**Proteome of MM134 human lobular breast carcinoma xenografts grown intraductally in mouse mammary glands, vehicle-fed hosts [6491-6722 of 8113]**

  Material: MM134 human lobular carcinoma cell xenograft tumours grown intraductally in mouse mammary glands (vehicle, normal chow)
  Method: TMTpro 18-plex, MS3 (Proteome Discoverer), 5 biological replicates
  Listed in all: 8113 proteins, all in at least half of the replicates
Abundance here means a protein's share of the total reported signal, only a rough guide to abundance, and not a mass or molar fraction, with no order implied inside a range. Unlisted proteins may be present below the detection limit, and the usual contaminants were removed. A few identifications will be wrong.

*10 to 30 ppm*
gene_name,protein_id,organism
ABCB11,O95342,Homo sapiens
Abcb6,Q9DC29,Mus musculus
ABITRAM,Q9NX38,Homo sapiens
Actl6a,Q9Z2N8,Mus musculus
Adat2,Q6P6J0,Mus musculus
Agps,Q8C0I1,Mus musculus
Akr7a2,Q8CG76,Mus musculus
ALKBH4,Q9NXW9,Homo sapiens
Angel2,Q8K1C0,Mus musculus
Angptl2,Q9R045,Mus musculus
Anp32b,Q9EST5,Mus musculus
ANXA3,P12429,Homo sapiens
Apobec2,Q9WV35,Mus musculus
ARFGAP2,Q8N6H7,Homo sapiens
Arg1,Q61176,Mus musculus
ARHGAP39,Q9C0H5,Homo sapiens
ARHGEF11,O15085,Homo sapiens
Armc6,Q8BNU0,Mus musculus
ARMC9,Q7Z3E5,Homo sapiens
Arpin,Q9D0A3,Mus musculus
ARSA,P15289,Homo sapiens
Atg16l1,Q8C0J2,Mus musculus
Atp2b1,G5E829,Mus musculus
BAG2,O95816,Homo sapiens
BLOC1S2,Q6QNY1,Homo sapiens
BRD8,Q9H0E9,Homo sapiens
C2orf72,A6NCS6,Homo sapiens
CAPN2,P17655,Homo sapiens
Caprin1,Q60865,Mus musculus
Cars1,Q9ER72,Mus musculus
CASC3,O15234,Homo sapiens
Casp7,P97864,Mus musculus
Cbr4,Q91VT4,Mus musculus
CCDC149,Q6ZUS6,Homo sapiens
Cda,P56389,Mus musculus
Cdc42bpb,Q7TT50,Mus musculus
CDK17,Q00537,Homo sapiens
CDKN2AIPNL,Q96HQ2,Homo sapiens
CEACAM5,P06731,Homo sapiens
Ces2e,Q8BK48,Mus musculus
Chi3l1,Q61362,Mus musculus
CLCN3,P51790,Homo sapiens
CLPB,Q9H078,Homo sapiens
Col11a1,Q61245,Mus musculus
Colgalt1,Q8K297,Mus musculus
COX19,Q49B96,Homo sapiens
CUL2,Q13617,Homo sapiens
Cybb,Q61093,Mus musculus
Cyth4,Q80YW0,Mus musculus
Dbn1,Q9QXS6,Mus musculus
Dctn1,O08788,Mus musculus
Ddi2,A2ADY9,Mus musculus
DENND1A,Q8TEH3,Homo sapiens
Dlg1,Q811D0,Mus musculus
Eif4g1,Q6NZJ6,Mus musculus
Elac2,Q80Y81,Mus musculus
Emc8,O70378,Mus musculus
EMC8,O43402,Homo sapiens
Eml2,Q7TNG5,Mus musculus
Engase,Q8BX80,Mus musculus
EPC1,Q9H2F5,Homo sapiens
Erbin,Q80TH2,Mus musculus
Erc1,Q99MI1,Mus musculus
ERO1B,Q86YB8,Homo sapiens
Erp44,Q9D1Q6,Mus musculus
EXOC6B,Q9Y2D4,Homo sapiens
FAM89B,Q8N5H3,Homo sapiens
FCGRT,P55899,Homo sapiens
Fcn1,O70165,Mus musculus
FECH,P22830,Homo sapiens
FGF1,P05230,Homo sapiens
Fitm2,P59266,Mus musculus
Galns,Q571E4,Mus musculus
GALNT11,Q8NCW6,Homo sapiens
GAR1,Q9NY12,Homo sapiens
GAS7,O60861,Homo sapiens
Gclm,O09172,Mus musculus
Glb1,P23780,Mus musculus
Gpat3,Q8C0N2,Mus musculus
Gpc4,P51655,Mus musculus
GTF2F2,P13984,Homo sapiens
GTF3C5,Q9Y5Q8,Homo sapiens
Gucy1a1,Q9ERL9,Mus musculus
HAUS1,Q96CS2,Homo sapiens
Hck,P08103,Mus musculus
HDAC9,Q9UKV0,Homo sapiens
HDGFL3,Q9Y3E1,Homo sapiens
Hdhd3,Q9CYW4,Mus musculus
HECTD3,Q5T447,Homo sapiens
Herc2,Q4U2R1,Mus musculus
Hk3,Q3TRM8,Mus musculus
HLA-DPA1,P20036,Homo sapiens
HLA-G,P17693,Homo sapiens
HSD17B1,P14061,Homo sapiens
HSD17B2,P37059,Homo sapiens
Hspa4l,P48722,Mus musculus
HYCC2,Q8IXS8,Homo sapiens
Icam2,P35330,Mus musculus
IFIT1,P09914,Homo sapiens
Ift25,Q9D6H2,Mus musculus
Ilvbl,Q8BU33,Mus musculus
KIAA0319L,Q8IZA0,Homo sapiens
Kyat1,Q8BTY1,Mus musculus
LASP1,Q14847,Homo sapiens
Lbr,Q3U9G9,Mus musculus
Lcn2,P11672,Mus musculus
LIPT2,A6NK58,Homo sapiens
Lrrc57,Q9D1G5,Mus musculus
LTN1,O94822,Homo sapiens
Luzp1,Q8R4U7,Mus musculus
Mad2l2,Q9D752,Mus musculus
MAN2C1,Q9NTJ4,Homo sapiens
Map1a,Q9QYR6,Mus musculus
Map2k6,P70236,Mus musculus
Map6,Q7TSJ2,Mus musculus
Matr3,Q8K310,Mus musculus
MEAK7,Q6P9B6,Homo sapiens
MED8,Q96G25,Homo sapiens
MLYCD,O95822,Homo sapiens
Mmab,Q9D273,Mus musculus
Mmp3,P28862,Mus musculus
Mrpl3,Q99N95,Mus musculus
MTCH1,Q9NZJ7,Homo sapiens
Mtco2,P00405,Mus musculus
NCAPG2,Q86XI2,Homo sapiens
NDRG2,Q9UN36,Homo sapiens
Ndufb4,Q9CQC7,Mus musculus
NEK1,Q96PY6,Homo sapiens
NKRF,O15226,Homo sapiens
NOL4L,Q96MY1,Homo sapiens
NPTN,Q9Y639,Homo sapiens
Oas1a,P11928,Mus musculus
OGFOD2,Q6N063,Homo sapiens
OTUD4,Q01804,Homo sapiens
OTUD6B,Q8N6M0,Homo sapiens
Paics,Q9DCL9,Mus musculus
Pcp4,P63054,Mus musculus
Pcsk1n,Q9QXV0,Mus musculus
PDP1,Q9P0J1,Homo sapiens
Pdrg1,P59048,Mus musculus
PEX11A,O75192,Homo sapiens
Pfkfb1,P70266,Mus musculus
Picalm,Q7M6Y3,Mus musculus
PKP2,Q99959,Homo sapiens
PLXNB1,O43157,Homo sapiens
Pmvk,Q9D1G2,Mus musculus
PNPLA4,P41247,Homo sapiens
POLR1B,Q9H9Y6,Homo sapiens
POLR3D,P05423,Homo sapiens
PPP1CC,P36873,Homo sapiens
PPP1R18,Q6NYC8,Homo sapiens
Ppp1r1a,Q9ERT9,Mus musculus
Ppp2r2d,Q925E7,Mus musculus
Ppp4r2,Q0VGB7,Mus musculus
Prkag1,O54950,Mus musculus
Ptk2b,Q9QVP9,Mus musculus
PTPRD,P23468,Homo sapiens
Rab22a,P35285,Mus musculus
Rbp4,Q00724,Mus musculus
RELCH,Q9P260,Homo sapiens
Retsat,Q64FW2,Mus musculus
RPS6KA4,O75676,Homo sapiens
Rtn4rl2,Q7M6Z0,Mus musculus
S100a16,Q9D708,Mus musculus
SAMD1,Q6SPF0,Homo sapiens
Scfd1,Q8BRF7,Mus musculus
SCML2,Q9UQR0,Homo sapiens
Sdf4,Q61112,Mus musculus
Sdsl,Q8R238,Mus musculus
SEC14L1,Q92503,Homo sapiens
Sec23a,Q01405,Mus musculus
Serinc3,Q9QZI9,Mus musculus
SETMAR,Q53H47,Homo sapiens
Sgce,O70258,Mus musculus
Sgta,Q8BJU0,Mus musculus
Shank2,Q80Z38,Mus musculus
SHOC2,Q9UQ13,Homo sapiens
SLC12A8,A0AV02,Homo sapiens
Slc25a10,Q9QZD8,Mus musculus
Smg7,Q5RJH6,Mus musculus
SMPD3,Q9NY59,Homo sapiens
Son,Q9QX47,Mus musculus
SOS1,Q07889,Homo sapiens
Sowahc,Q8C0J6,Mus musculus
SOX13,Q9UN79,Homo sapiens
SP100,P23497,Homo sapiens
SP4,Q02446,Homo sapiens
SPAG1,Q07617,Homo sapiens
Spart,Q8R1X6,Mus musculus
SPOUT1,Q5T280,Homo sapiens
SRGAP3,O43295,Homo sapiens
SRPK1,Q96SB4,Homo sapiens
Ssu72,Q9CY97,Mus musculus
STX10,O60499,Homo sapiens
STX2,P32856,Homo sapiens
Tacc1,Q6Y685,Mus musculus
TAMM41,Q96BW9,Homo sapiens
TASOR,Q9UK61,Homo sapiens
Tatdn1,Q6P8M1,Mus musculus
Tcp1,P11983,Mus musculus
Tdrp,Q8C5P7,Mus musculus
Thbs4,Q9Z1T2,Mus musculus
THSD4,Q6ZMP0,Homo sapiens
Tjap1,Q9DCD5,Mus musculus
TM9SF1,O15321,Homo sapiens
TMEM168,Q9H0V1,Homo sapiens
TMEM214,Q6NUQ4,Homo sapiens
TMLHE,Q9NVH6,Homo sapiens
TMOD2,Q9NZR1,Homo sapiens
TMX4,Q9H1E5,Homo sapiens
TNRC6C,Q9HCJ0,Homo sapiens
Tomm22,Q9CPQ3,Mus musculus
TOP3B,O95985,Homo sapiens
Trdn,E9Q9K5,Mus musculus
TRIM27,P14373,Homo sapiens
TRPM4,Q8TD43,Homo sapiens
TSEN2,Q8NCE0,Homo sapiens
Tsfm,Q9CZR8,Mus musculus
Tspan15,F7BWT7,Mus musculus
U2AF1,Q01081,Homo sapiens
UBE2F,Q969M7,Homo sapiens
Ubxn1,Q922Y1,Mus musculus
Ufsp2,Q99K23,Mus musculus
USF1,P22415,Homo sapiens
Usp15,Q8R5H1,Mus musculus
Wasf2,Q8BH43,Mus musculus
WASHC2A,Q641Q2,Homo sapiens
WDR55,Q9H6Y2,Homo sapiens
WDR81,Q562E7,Homo sapiens
ZFYVE1,Q9HBF4,Homo sapiens
ZNF217,O75362,Homo sapiens
ZNF579,Q8NAF0,Homo sapiens